== Equus caballus RPS12, 40S ribosomal protein S12 ==

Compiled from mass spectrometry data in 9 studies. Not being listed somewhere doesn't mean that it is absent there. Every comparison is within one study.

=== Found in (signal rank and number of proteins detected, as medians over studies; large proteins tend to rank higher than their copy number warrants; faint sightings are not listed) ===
endometrium  no. 280 of 2000 (1 study)
superficial digital flexor tendon  no. 540 of 4600 (1 study)
myofibroblasts  no. 490 of 3200 (1 study)
articular cartilage  no. 510 of 3000 (1 study)
common digital extensor tendon  no. 610 of 3800 (1 study)
left atrium  no. 660 of 3100 (3 studies, 440 to 990)
left ventricle  no. 800 of 3600 (2 studies, 680 to 930)
right atrium  no. 890 of 3900 (2 studies, 690 to 1100)
deep digital flexor tendon  no. 920 of 3900 (1 study)
dental pulp  no. 440 of 880 (1 study)
right ventricle  no. 1100 of 4600 (1 study)
yolk sac fluid  no. 410 of 660 (1 study)

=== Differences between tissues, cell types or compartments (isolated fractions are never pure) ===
deep digital flexor tendon vs common digital extensor tendon, in Equus caballus: 1.5-fold lower (n=19)